CDK12 – Cyclin-dependent kinase 12, Gallus gallus [E1BUG0]

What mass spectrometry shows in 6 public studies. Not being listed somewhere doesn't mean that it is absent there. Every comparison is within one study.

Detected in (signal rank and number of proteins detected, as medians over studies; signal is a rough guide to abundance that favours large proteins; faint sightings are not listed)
bursa of Fabricius (Gallus gallus with Reticuloendotheliosis virus) | no. 2600 of 5600 (1 study)
DT40 cells | no. 3000 of 6100 (1 study)
chondrogenic micromass culture | no. 3100 of 5900 (1 study)
midbrain | no. 3300 of 5800 (1 study)

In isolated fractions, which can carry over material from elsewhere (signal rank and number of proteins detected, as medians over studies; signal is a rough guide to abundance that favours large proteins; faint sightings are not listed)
DT40 cells, chromatin | no. 1000 of 4200 (1 study)

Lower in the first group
chondrogenic micromass cultures from chicken embryonic limb bud chondroprogenitor cells; day 15 vs day 1 of chondrogenic culture: 2.8x (n=3)

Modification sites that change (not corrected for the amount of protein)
T692 phosphorylation (E1BUG0): chicken embryos (blastoderm); 4 h incubation at 37.8 °C vs diapause: 1.5x higher (n=3)